# PF3D7_1430400 Autophagy protein 5, Plasmodium falciparum

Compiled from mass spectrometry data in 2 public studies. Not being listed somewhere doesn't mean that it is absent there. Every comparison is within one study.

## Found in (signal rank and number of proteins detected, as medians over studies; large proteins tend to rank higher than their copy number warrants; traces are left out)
• cultured cells: #2700 of 4200 (1 study)
• gametocytes: #2900 of 4300 (1 study)
• asexual blood stage (Plasmodium falciparum with Homo sapiens): #3500 of 5900 (1 study)